Margaric acid

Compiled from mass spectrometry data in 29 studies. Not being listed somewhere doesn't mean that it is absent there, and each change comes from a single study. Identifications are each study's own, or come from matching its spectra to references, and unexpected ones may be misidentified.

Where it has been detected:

blood plasma (Homo sapiens) | 4 studies
blood serum (Homo sapiens) | 2 studies
basal ganglia (Mus musculus) | 2 studies
cerebellum (Mus musculus) | 2 studies
cerebral cortex (Mus musculus) | 2 studies
hippocampus (Mus musculus) | 2 studies
hypothalamus (Mus musculus) | 2 studies
medulla (Mus musculus) | 2 studies
midbrain (Mus musculus) | 2 studies
olfactory bulb (Mus musculus) | 2 studies
pons (Mus musculus) | 2 studies
thalamus (Mus musculus) | 2 studies
larva (Danio rerio) | 1 study
head (Drosophila melanogaster) | 1 study
cultured cells (Eggerthella lenta) | 1 study
cultured cells (Fusobacterium nucleatum) | 1 study
fibroblasts (Homo sapiens) | 1 study
feces (Homo sapiens) | 1 study
jejunum lumen (Homo sapiens) | 1 study
liver (Homo sapiens) | 1 study
intestinal lumen (Homo sapiens) | 1 study
stool (Homo sapiens) | 1 study
urine (Homo sapiens) | 1 study
juvenile whole animal (Metacarcinus magister) | 1 study
whole animal (Metacarcinus magister) | 1 study
RAW264.7 cells (Mus musculus) | 1 study
cecal contents (Mus musculus) | 1 study
skeletal muscle (Mus musculus) | 1 study
soft tissue sarcoma (Mus musculus) | 1 study
bone marrow-derived macrophages (Mus musculus) | 1 study
heart (Mus musculus) | 1 study
colon (Mus musculus) | 1 study
feces (Mus musculus) | 1 study
tadpole (Xenopus tropicalis) | 1 study
tail (Xenopus tropicalis) | 1 study
whole tadpole (Xenopus tropicalis) | 1 study
feces (microbial community with Homo sapiens) | 1 study
stool culture (microbial community) | 1 study

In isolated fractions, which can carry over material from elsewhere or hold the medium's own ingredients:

frontal cortex, extracellular vesicles (Homo sapiens) | 1 study

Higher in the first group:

convalescent COVID-19 with rapidly faded antibodies vs healthy, in blood plasma of adult humans: 1.7-fold (n=30)
LPS priming and ATP stimulation vs untreated, in bone marrow-derived macrophages from mice, cultured with L929-conditioned medium: 5.9-fold (n=4)
high cholesterol/high fat diet vs normal diet, both wild type, in thioglycollate-elicited peritoneal macrophages of male mice: 1.9-fold (n=9)
high cholesterol/high fat diet vs normal diet, both Ldlr knockout, in thioglycollate-elicited peritoneal macrophages of male mice: 2.3-fold (n=9)
Ldlr knockout vs wild type, both on high cholesterol/high fat diet, in thioglycollate-elicited peritoneal macrophages of male mice: 1.5-fold (n=9)

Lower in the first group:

vegan diet vs omnivore diet, day 5, in blood plasma of healthy adult volunteers: 1.6-fold (n=9)
vegan diet vs omnivore diet, in stool of healthy adult volunteers: 1.7-fold (n=8)
moderate hyperglycemia (intensive insulin) vs severe hyperglycemia (standard insulin) in streptozotocin diabetes, in kidney cortex of male Sprague Dawley rats: 1.8-fold (n=12)